AIM36 Altered inheritance of mitochondria protein 36, mitochondrial, Candida albicans

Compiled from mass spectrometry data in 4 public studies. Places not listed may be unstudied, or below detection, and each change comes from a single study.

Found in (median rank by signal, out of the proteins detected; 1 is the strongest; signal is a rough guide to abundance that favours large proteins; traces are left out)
cultured cells; rank 1700 of 3800 (2 studies, 1400 to 1900)
bone marrow-derived macrophages (Mus musculus with Candida albicans); rank 4600 of 9300 (1 study)

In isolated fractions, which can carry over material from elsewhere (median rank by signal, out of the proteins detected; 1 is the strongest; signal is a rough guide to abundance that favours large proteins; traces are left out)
cultured cells, mitochondria; rank 420 of 2000 (1 study)